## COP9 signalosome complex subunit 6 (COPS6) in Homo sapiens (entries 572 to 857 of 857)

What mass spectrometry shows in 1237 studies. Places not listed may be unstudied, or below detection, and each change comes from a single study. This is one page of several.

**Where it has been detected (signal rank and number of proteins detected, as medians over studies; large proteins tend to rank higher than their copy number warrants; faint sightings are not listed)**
OMM2.3 cells — #1600 of 3300 (1 study)
blood neutrophils — #1800 of 3800 (7 studies, 1300 to 2000)
KM12 cells — #2100 of 5500 (2 studies, 1600 to 2700)
induced hepatocytes — #2200 of 5900 (1 study)
CFPAC-1 cells — #1400 of 2300 (1 study)
H1944 cells — #1500 of 2700 (1 study)
olfactory neuroepithelial cells — #1600 of 2900 (1 study)
iPSC-derived microglia — #2300 of 6500 (3 studies, 1700 to 3100)
SIG-M5 cells — #2200 of 5800 (1 study)
D283 Med cells — #2800 of 9600 (1 study)
skin tumor — #2300 of 6500 (1 study)
HCC1937 cells — #1900 of 4100 (1 study)
kidney cortex — #2000 of 4600 (2 studies, 1600 to 2400)
monocyte-derived macrophages — #2100 of 5000 (8 studies, middle half 1500 to 2200)
HFF-1 cells (Homo sapiens with Monkeypox virus) — #1600 of 3000 (1 study)
THP-1 macrophages (Homo sapiens with Vaccinia virus) — #2500 of 7200 (1 study)
RC-K8 cells — #2600 of 7800 (1 study)
CD8+ CAR-T cells — #2300 of 6400 (1 study)
SeAx cells — #1700 of 3500 (1 study)
NUGC cells — #1400 of 2200 (1 study)
BEAS-2B cells — #2100 of 5100 (2 studies, 1000 to 3200)
UMRC-2 cells — #1500 of 2400 (1 study)
colon organoids — #1700 of 3300 (3 studies, 1100 to 1800)
Hs 578T cells — #2200 of 5600 (2 studies, 1000 to 3500)
Huh-7 Lunet cells — #1500 of 2700 (1 study)
HPAF-II cells — #1600 of 2700 (3 studies, 940 to 1600)
PANC-1 and stellate cell co-culture — #1400 of 2200 (1 study)
CD8+ T cells — #1600 of 2800 (2 studies, 1300 to 1800)
low-grade serous ovarian carcinoma cell lines — #2200 of 5500 (1 study)
LS174T cells — #2100 of 4700 (2 studies, 1400 to 2700)
HEL92.1.7 cells — #2300 of 5800 (1 study)
WI-38 cells — #1500 of 2500 (1 study)
MM.1S cells — #2300 of 5600 (8 studies, middle half 1500 to 2400)
CHP-212 cells — #1300 of 1900 (1 study)
pancreatic stroma — #2200 of 5300 (1 study)
Mono-Mac-6 cells — #2300 of 6000 (1 study)
liver spheroids — #2300 of 5900 (1 study)
peripheral blood AML blasts — #2300 of 5500 (1 study)
NCI-H1568 cells — #2600 of 7200 (1 study)
heart — #1800 of 3500 (4 studies, 1400 to 2700)
H1688 cells — #1400 of 2200 (1 study)
motor cortex — #1700 of 3000 (1 study)
epithelial cells — #1600 of 2900 (1 study)
SET-2 cells — #2400 of 5900 (1 study)
mature monocyte-derived dendritic cells (Homo sapiens with human herpesvirus 1) — #1900 of 3800 (1 study)
OCI-Ly1 cells — #2700 of 7900 (1 study)
fibroblasts (Homo sapiens with Human betaherpesvirus 5) — #2500 of 6900 (1 study)
bone marrow plasma cells — #2200 of 4900 (2 studies, 1400 to 2900)
C3A cells — #1800 of 3400 (1 study)
neutrophils — #1700 of 3100 (4 studies, 1500 to 2200)
primary hepatocytes — #2300 of 5400 (2 studies, 2100 to 2500)
monocyte-derived mature dendritic cells (Homo sapiens with Human alphaherpesvirus 2) — #1900 of 3900 (1 study)
BT-549 cells — #2400 of 5900 (4 studies, 940 to 2600)
HFFF-TERT fibroblasts — #2600 of 6900 (2 studies, 1700 to 3500)
MM6 cells — #2400 of 5900 (1 study)
HepaRG cells — #1500 of 2400 (1 study)
visceral adipose tissue — #1500 of 2300 (3 studies, 1100 to 1500)
NCI-H929 cells — #2900 of 8500 (1 study)
transplanted colon organoids — #2100 of 4700 (1 study)
podocytes — #1500 of 2400 (1 study)
SKM-1 cells — #2400 of 6000 (1 study)
intestinal organoid monolayers (Homo sapiens with microbial community) — #2500 of 6300 (1 study)
monocyte-derived dendritic cells — #1500 of 2100 (1 study)
HK-2 cells — #2100 of 4600 (2 studies, 1900 to 2400)
intestinal epithelial cell monolayers — #2300 of 5500 (1 study)
PLB-985 cells — #2400 of 5900 (1 study)
HFFF-TERT fibroblasts (Homo sapiens with Vaccinia virus) — #2600 of 6900 (2 studies, 1800 to 3500)
PC-3 and PC-3M cells — #1600 of 2600 (1 study)
ML-2 cells — #2400 of 5800 (1 study)
colon — #2100 of 4400 (7 studies, 1500 to 2800)
Expi293F cells — #1900 of 3400 (1 study)
Hep3B2.1-7 cells — #2600 of 6600 (1 study)
OMM2.5 cells — #1900 of 3400 (1 study)
HFFF-TERT fibroblasts (Homo sapiens with Human betaherpesvirus 5) — #2700 of 7000 (2 studies, 2100 to 3300)
peripheral blood mononuclear cells — #2500 of 6100 (4 studies, 1900 to 3200)
hippocampus — #2100 of 4100 (2 studies, 1600 to 2600)
CuFi-5 cells — #2000 of 3700 (1 study)
A549 cells (Homo sapiens with Human adenovirus C serotype 5) — #2400 of 5600 (1 study)
ABC-1 cells — #1900 of 3300 (1 study)
THP-1 cells (Homo sapiens with Mycobacterium marinum) — #1800 of 3100 (1 study)
urothelial cells (Homo sapiens with BK polyomavirus) — #2800 of 7500 (1 study)
PL-21 cells — #2500 of 5700 (1 study)
hepatocyte-like cells — #1900 of 3300 (1 study)
colon mucosa — #2100 of 4200 (3 studies, 2000 to 2300)
umbilical cord blood — #1500 of 2200 (1 study)
pelvis bone marrow — #2400 of 5500 (1 study)
subcutaneous adipose tissue — #1600 of 2200 (3 studies, 940 to 2300)
AGS cells — #2400 of 5300 (3 studies, 2000 to 2400)
urothelial cells — #2900 of 7500 (1 study)
activated CD4+ T cells — #1900 of 3400 (1 study)
Kasumi-1 cells — #2200 of 4500 (3 studies, 1700 to 2600)
AMO-1 cells — #2400 of 5300 (1 study)
OKF6/TERT1 cells — #2100 of 4100 (1 study)
92-1 cells — #1800 of 2900 (1 study)
CHME3 cells — #2100 of 3800 (1 study)
CD4+ T cells — #2400 of 5200 (4 studies, 1300 to 3800)
HaCaT cells (Homo sapiens with Human alphaherpesvirus 1) — #2600 of 5800 (1 study)
OCI-AML2 cells — #2400 of 5200 (2 studies, 2400 to 2500)
SD-1 cells — #2600 of 5700 (1 study)
H9 embryonic stem cells — #2300 of 4600 (1 study)
induced regulatory T cells — #2000 of 3500 (1 study)
KG-1 cells — #2700 of 6000 (1 study)
JJN-3 cells — #3200 of 8400 (1 study)
low-grade serous ovarian cancer cells — #2000 of 3400 (1 study)
kidney tubulointerstitium — #2800 of 6800 (1 study)
naive pluripotent stem cells — #2300 of 4300 (1 study)
heart left ventricle — #2300 of 4300 (4 studies, 920 to 2900)
testis — #2200 of 3900 (2 studies, 1300 to 3000)
iris — #1800 of 2800 (1 study)
H1975 cells — #1900 of 3000 (1 study)
B cells — #2400 of 4900 (2 studies, 1700 to 3200)
thyroid gland — #2200 of 4100 (2 studies, 1800 to 2700)
NBL-S cells — #2200 of 3900 (1 study)
TEX cells — #2900 of 6800 (1 study)
hepatocytes — #2400 of 4500 (5 studies, 2100 to 3200)
UPMM2 cells — #1900 of 3000 (1 study)
TIG-3 cells — #2900 of 6700 (1 study)
NCI-H660 cells — #3500 of 9500 (1 study)
iPSC-derived macrophages — #2600 of 5300 (3 studies, 1200 to 2600)
BeWo b30 cells — #2300 of 4000 (1 study)
trophectoderm-like cells — #3300 of 8600 (1 study)
A375R cells — #2700 of 5600 (1 study)
Burkitt lymphoma tumor — #2500 of 4900 (1 study)
N/TERT-1 keratinocytes — #3000 of 6900 (1 study)
renal proximal tubular epithelial cells (Homo sapiens with BK polyomavirus) — #3100 of 7500 (1 study)
KG-1a cells — #2800 of 6000 (1 study)
DAOY cells — #2800 of 5900 (2 studies, 1700 to 4000)
renal proximal tubular epithelial cells — #3200 of 7500 (1 study)
ME-1 cells — #2800 of 5800 (1 study)
RS4;11 cells — #2800 of 5800 (1 study)
embryoid bodies — #3200 of 7200 (1 study)
ovarian carcinoma — #2500 of 4400 (1 study)
NLF cells — #2200 of 3600 (1 study)
Purkinje cells — #2200 of 3400 (1 study)
vertebra bone marrow — #2800 of 5400 (1 study)
CD4+ CAR-T cells — #2700 of 5100 (1 study)
3D bone model — #2200 of 3300 (1 study)
diffuse intrinsic pontine glioma cells — #2200 of 3300 (1 study)
aortic valve — #2400 of 3800 (1 study)
UPMM3 cells — #2200 of 3200 (1 study)
LM2 cells — #3300 of 7400 (1 study)
oral squamous cell carcinoma — #2600 of 4600 (1 study)
hepatocyte spheroids — #2300 of 3400 (2 studies, 2200 to 2400)
occipital artery — #2500 of 4200 (1 study)
HFF cells infected with parasites (Toxoplasma gondii with Homo sapiens) — #2500 of 4000 (1 study)
pancreatic tumor epithelium — #2200 of 3200 (1 study)
LNCaP AI cells — #3200 of 6700 (1 study)
KBM-7 cells — #3400 of 7500 (1 study)
RH36 cells — #2600 of 4300 (1 study)
iPSC-derived endothelial cells — #3300 of 6700 (1 study)
ileum — #2400 of 3500 (1 study)
honeycomb cyst airway — #2400 of 3500 (1 study)
MFM223 and MDA-MB-231 cells — #3400 of 6900 (1 study)
bone marrow stromal stem cells — #2500 of 3700 (1 study)
temporal artery — #2700 of 4200 (1 study)
OV231 cells — #3500 of 7200 (1 study)
iPSC-derived dopaminergic neurons — #3900 of 8800 (1 study)
colorectal adenoma — #3100 of 5200 (2 studies, 2600 to 3600)
KMS-34 cells — #2900 of 4700 (1 study)
intracellular in epithelial cells (Pseudomonas aeruginosa with Homo sapiens) — #2800 of 4200 (1 study)
T2 cells — #3000 of 4700 (1 study)
Flp-In T-REx 293 cells — #4000 of 8300 (1 study)
pleura — #3300 of 5500 (1 study)
pancreatic neuroendocrine neoplasm — #3700 of 7000 (1 study)
EGI-1 cells — #3600 of 5800 (1 study)
proximal tubular epithelial cells — #3700 of 6400 (1 study)
hESC-derived organoids — #4100 of 7200 (1 study)
PEO1 cells — #3900 of 6300 (1 study)
MD55A3 cells — #4500 of 7700 (1 study)
thoracic aorta — #4700 of 6800 (1 study)
MAST109 cells — #5500 of 8700 (1 study)

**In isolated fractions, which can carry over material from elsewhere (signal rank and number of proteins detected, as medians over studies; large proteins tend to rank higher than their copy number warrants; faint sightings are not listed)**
neuroblastoma xenograft, plasma membrane — #53 of 4300 (1 study)
LNCaP cells, extracellular vesicles — #300 of 3800 (1 study)
IMR-90 cells, soluble fraction — #400 of 7100 (1 study)
rhabdomyosarcoma cells, membranes — #540 of 4500 (1 study)
MDS-L cells, nucleus — #400 of 2400 (1 study)
MT-2 cells, culture medium (Homo sapiens with human T-lymphotropic virus 1) — #250 of 830 (1 study)
IMR-90 cells, insoluble fraction — #740 of 7300 (1 study)
HEK293 cells, cytosol — #520 of 3500 (1 study)
HCT116 cells, culture medium — #490 of 2500 (1 study)
HEK293F cells, cytoplasm — #810 of 5700 (1 study)
H1299 cells, nuclear inclusions — #670 of 3300 (1 study)
HUVEC, culture medium — #660 of 3100 (1 study)
Expi293F cells, extracellular vesicles — #670 of 2900 (1 study)
HEK293F cells, cytosol — #690 of 2900 (1 study)
hippocampus, RIPA buffer extract — #850 of 4200 (1 study)
MDA-MB-231 cells, cytosol — #860 of 4200 (1 study)
BLaER1 cells, chromatin — #970 of 4800 (1 study)
NGP cells, plasma membrane — #1100 of 5500 (1 study)
BEAS-2B cells, cytoplasm — #910 of 3800 (1 study)
fibroblasts, cytosol — #1200 of 6100 (1 study)
fibroblasts, cytosol (Homo sapiens with Murine respirovirus) — #1200 of 5900 (1 study)
spinal cord, synaptoneurosomes — #1100 of 5500 (1 study)
engineered vascular tissue, ECM-enriched extract (guanidine) — #1400 of 7800 (1 study)
LS1034 cells, culture medium — #1200 of 5700 (1 study)
iPSC-derived astrocytes, culture medium — #930 of 3100 (1 study)
HEK293 cells, soluble fraction — #1100 of 4300 (1 study)
engineered vascular tissue, soluble extract — #1600 of 8100 (1 study)
ASC52telo cells, extracellular vesicles — #1100 of 3700 (1 study)
nasal epithelial cells, mucus — #1100 of 4000 (1 study)
angular gyrus, sarkosyl-insoluble fraction — #1200 of 4000 (1 study)
bronchial epithelial cells, mucus — #1200 of 4000 (1 study)
Jurkat cells, extracellular vesicles — #1300 of 4600 (1 study)
kidney organoids, cellular fraction — #1200 of 4100 (1 study)
NBL-S cells, plasma membrane — #1300 of 4800 (1 study)
foreskin fibroblasts, cytoplasm — #1500 of 5900 (1 study)
brain white matter, myelin — #1400 of 4600 (1 study)
MDA-MB-231 cells, nucleus — #1400 of 4600 (1 study)
HEK293F cells, nucleus — #1400 of 5100 (1 study)

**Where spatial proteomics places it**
cytosol — U2OS cells, NCI-H2009 cells, HEK293 cells, iNeurons, iPSC-CMs, A549 cells
cytosol, including cytoskeleton — HCC827 cells, NCI-H322 cells, U251 cells
cytoplasm — MRC-5 cells, fibroblasts

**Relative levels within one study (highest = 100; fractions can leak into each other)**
AsPC-1 cells 100, Panc 10.05 cells 79, PANC-1 cells 56, MIA PaCa-2 cells 48, down to HPAC cells 40
fractions of neural stem cells: cytosol 100, whole 91, nucleus 50

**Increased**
SARS-CoV-2 infection (24 h) vs mock, in human Calu-3 cells: 1.8x (n=3)
day 43 vs day 0 of differentiation, in human cerebral organoids derived from stem cells: 1.5x (n=4)
day 70 vs day 0 of differentiation, in human cerebral organoids derived from stem cells: 1.6x (n=4)
day 120 vs day 0 of differentiation, in human cerebral organoids derived from stem cells: 1.6x (n=4)
cortical organoids (IDMA medium) vs undifferentiated iPSCs, in 10-week cortical organoids differentiated from human induced pluripotent stem cells vs human induced pluripotent stem cells (UCLiOO017-A-1 line): 1.5x (n=3)
heat shock vs control, in crude chromatin fraction of human HEK293 cells: 4.3x (n=3)
heat shock followed by recovery vs control, in crude chromatin fraction of human HEK293 cells: 5x (n=3)
MG132 vs untreated, in wild type, in mitochondria isolated from human HEK293 cells: 2.3x (n=3)
TSPAN3 overexpression vs CD63 overexpression, in extracellular vesicles from human HEK-293T cells: 3.8x (n=3)
cysteine-free medium vs complete medium (24 h), in human HEK293T cells: 1.6x (n=4)
MG132 vs DMSO in cysteine-free medium, in human HEK293T cells: 2.7x (n=4)
MLN4924 vs DMSO in cysteine-free medium, in human HEK293T cells: 1.7x (n=4)
HNF4A DNA-binding domain deletion vs wild type, at day 16, in immature hepatocytes (day 16 of differentiation) derived from human embryonic stem cells: 1.8x (n=4)
ATG12 knockout vs wild type, in day-12 induced neurons derived from human H9 embryonic stem cells: 1.4x (n=3)
day 60 vs day 5 of maturation, cTnC D65A mutant, in human iPSC-derived cardiomyocytes: 1.7x (n=3)
day 14 of neuronal differentiation vs undifferentiated iPSCs, in human KOLF2.1J iPSCs differentiated into neurons in culture: 1.5x (n=5)
MDA-MB-231 triple-negative breast cancer cells vs non-tumorigenic MCF-10A cells, in human MDA-MB-231 breast cancer cells vs human MCF-10A breast epithelial cells: 1.5x (n=9)
day 21 neural stem cells vs day 0 iPSCs, in 3D neural stem cell spheroids derived from human SBAD2 iPSCs by neural induction vs human SBAD2 induced pluripotent stem cells: 1.5x (n=5)
2 days after wounding vs 1 day after wounding, in full-thickness skin biopsies from leg wounds of healthy older adults: 1.5x (n=14)
7 days after wounding vs 1 day after wounding, in full-thickness skin biopsies from leg wounds of healthy older adults: 1.5x (n=14)

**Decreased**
dBET6-resistant vs parental, in human A1847 ovarian cancer cells: 1.6x (n=4)
60 days of differentiation vs undifferentiated stem cells, in human neocortex-derived neuroepithelial stem cell cultures: 1.6x (n=3)
neoplastic parenchyma vs histologically healthy acinar parenchyma, in microdissected parenchymal regions of pancreas from pancreatic ductal adenocarcinoma patients: 1.8x (n=9)
day 7 vs day 0 of differentiation, in human imBMEP-A immortalized bone marrow erythroid progenitor cells: 1.5x (n=8)
induced hepatocytes vs iPSCs, both control, in induced hepatocytes differentiated from human iPSCs in culture vs human induced pluripotent stem cells: 1.5x (n=5)
day 5 vs day 3 of doxycycline-induced NGN3 differentiation, in human NGN3-inducible iPSC-derived neurons (NGN3m line) differentiated in culture: 1.7x (n=3)
day 7 of differentiation vs day 0 iPSCs, in human Ff-I01 iPSCs differentiated into hepatocyte-like cells in 2D culture: 1.6x (n=3)
day 9 of differentiation vs day 0 iPSCs, in human Ff-I01 iPSCs differentiated into hepatocyte-like cells in 2D culture: 1.5x (n=3)
day 11 of differentiation vs day 0 iPSCs, in human Ff-I01 iPSCs differentiated into hepatocyte-like cells in 2D culture: 1.8x (n=3)
day 13 of differentiation vs day 0 iPSCs, in human Ff-I01 iPSCs differentiated into hepatocyte-like cells in 2D culture: 2.2x (n=3); this study has 2 more such comparisons
basal-out suspension culture vs Matrigel culture, both in differentiation medium for 6 days, in human jejunal enteroids derived from adult stem cells: 1.5x (n=4)
radioresistant vs parental (radiosensitive), in human MDA-MB-231 triple-negative breast cancer cells: 1.7x (n=3)
differentiated vs undifferentiated, wild type, in human SH-SY5Y neuroblastoma cells: 1.6x (n=3)
FB23-2 (8 µM, 24 h) vs DMSO, in patient-derived SU-DIPGXIII diffuse midline glioma cells: 1.7x (n=3)
oxaliplatin vs untreated, both with OGT knockdown, in human SW620 colorectal cancer cells: 3x (n=3)

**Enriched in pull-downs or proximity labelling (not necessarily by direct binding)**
3xFLAG-AMBRA1 pull-down vs 3xFLAG alone, both with pevonedistat, in anti-FLAG pull-downs from human BT-12 atypical teratoid rhabdoid tumor cells: 2.3x (n=5)
3xFLAG-AMBRA1 pull-down vs 3xFLAG alone, both with pevonedistat, in anti-FLAG pull-downs from human BT-16 atypical teratoid rhabdoid tumor cells: 4x (n=5)
3xFLAG-AMBRA1 pull-down vs 3xFLAG alone, in anti-FLAG pull-downs from human CHLA-06 atypical teratoid rhabdoid tumor cells: 5.9x (n=5)
3xFLAG-AMBRA1 pull-down vs 3xFLAG alone, both with pevonedistat, in anti-FLAG pull-downs from human CHLA-06 atypical teratoid rhabdoid tumor cells: 2.8x (n=5)
V5-CT45 pull-down vs V5 alone, in anti-V5 pull-downs from human COV318 ovarian cancer cells: quantified only in COV318 V5-CT45 (n=3)
FLAG-SMG5 pull-down vs FLAG control, in anti-FLAG pull-downs from doxycycline-induced human Flp-In T-REx 293 stable cell lines: quantified only in SMG5 bait (n=4)
CSA-mClover pull-down vs untagged parental cell pull-down, in GFP-Trap pull-downs from chromatin-enriched extracts of human HCT116 cells: 20x (n=6)
CSA-mClover pull-down vs untagged parental cell pull-down, untreated cells, in GFP-Trap pull-downs from chromatin-enriched extracts of human HCT116 cells: 49x (n=2)
CSA-mClover pull-down vs untagged parental cell pull-down, UV-irradiated cells, in GFP-Trap pull-downs from chromatin-enriched extracts of human HCT116 cells: 27x (n=2)
NEDD8 bait vs empty beads, in affinity enrichments from human HEK293 cell extracts: 32x (n=3)
pS65-NEDD8 bait vs empty beads, in affinity enrichments from human HEK293 cell extracts: 22x (n=3)
non-hydrolyzable pS65-NEDD8 bait vs empty beads, in affinity enrichments from human HEK293 cell extracts: 5.1x (n=3)
ubiquitin bait vs empty beads, in affinity enrichments from human HEK293 cell extracts: 9.4x (n=3)
pS65-ubiquitin bait vs empty beads, in affinity enrichments from human HEK293 cell extracts: 6.8x (n=3)
H1.2 pull-down vs empty beads, in Strep-Tactin pull-downs from human HEK293T cell lysate: 11x (n=3)
ubiquitin pull-down vs empty beads, in Strep-Tactin pull-downs from human HEK293T cell lysate: 14x (n=3)
Strep-tagged ubiquitin pull-down vs empty beads, in Strep-Tactin pull-downs from human HEK293T whole cell extract: 3.3x (n=3)
PSMA4-BirA* pull-down vs BirA* alone, in streptavidin pull-downs from human HEK293T (Flp-In T-REx 293) cells with tetracycline-induced expression of the biotin ligase BirA*, grown with biotin: 6x (n=4)
V5-CT45 pull-down vs V5 alone, in anti-V5 pull-downs from human OVCAR5 ovarian cancer cells: quantified only in OVCAR5 V5-CT45 (n=3)
TurboID-CSN5 with biotin vs without biotin, in streptavidin pull-downs from human RPMI8226 cells expressing TurboID-CSN5: 6x (n=3)

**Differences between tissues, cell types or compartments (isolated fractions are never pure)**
late vs early endosomes, infected without amphotericin B, in Homo sapiens A549 cells: 1.6x higher (n=3)
density fraction 7 (mitochondria-enriched EVs) vs fraction 4 (endo-lysosomal-enriched EVs), in extracellular vesicles isolated by density gradient from postmortem brain tissue of individuals with Alzheimer's disease: 1.8x lower (n=8)
density fraction 8 vs fraction 1, in extracellular vesicles isolated by density gradient from postmortem brain tissue of individuals with Alzheimer's disease: 3.5x lower (n=5)
nucleus vs cytosol, resting cells, in Homo sapiens CD4+ T cells: 2.6x lower (n=3)
membrane/organelle fraction vs cytosol, resting cells, in Homo sapiens CD4+ T cells: 1.8x lower (n=3)
isolated cerebral vessels vs bulk cortical tissue, in cortical brain tissue of healthy adult humans: 2.1x lower (n=4)
exomeres vs extracellular vesicle pellet, 2D culture, in conditioned medium of human DiFi colorectal cancer cells: 2.9x higher (n=3)
supermeres vs extracellular vesicle pellet, 3D culture, in conditioned medium of human DiFi colorectal cancer cells: quantified only in EV pellet 3D (n=3)
nuclear vs cytoplasmic fraction, mock-infected, in Homo sapiens foreskin fibroblasts: 2.1x lower (n=3)
nuclear fraction vs cytoplasmic fraction, in Homo sapiens HEK293F cells: 1.8x lower (n=4)
microsomes vs cell lysate, in human HEK293T cells expressing cleavable epitope-tagged REEP5: 1.6x lower (n=3)
microsomes vs cell lysate, in human HEK293T cells expressing cleavable epitope-tagged SEC61b: 1.5x lower (n=3)
liver sinusoidal endothelial cells vs hepatocytes, in Homo sapiens: 3.2x higher (n=3)
nucleus vs whole cell input, in human neural stem cells: 1.6x lower (n=4)
nucleus vs cytosol, in human neural stem cells: 1.9x lower (n=4)
stroma vs tumor epithelium, in Homo sapiens: 1.5x higher (n=15)
PC3 vs 22RV1 cells, both vehicle controls in full medium, in Homo sapiens: 3.1x higher (n=2)